Title: hsd17b4 (Peroxisomal multifunctional enzyme type 2), Danio rerio

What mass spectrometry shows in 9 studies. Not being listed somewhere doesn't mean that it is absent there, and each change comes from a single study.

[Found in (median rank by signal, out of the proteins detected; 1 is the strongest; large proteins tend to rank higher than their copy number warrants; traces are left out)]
- gut: rank 120 of 480 (1 study)
- liver: rank 170 of 700 (1 study)
- PAC2 cells: rank 540 of 6400 (1 study)
- gastrointestinal tract: rank 490 of 1700 (1 study)
- atrium: rank 1000 of 5300 (1 study)
- ventricle: rank 1000 of 5000 (1 study)
- embryo: rank 1900 of 5700 (2 studies, 910 to 2900)
- sperm: rank 2000 of 4700 (1 study)
- larval trunk: rank 2800 of 5700 (1 study)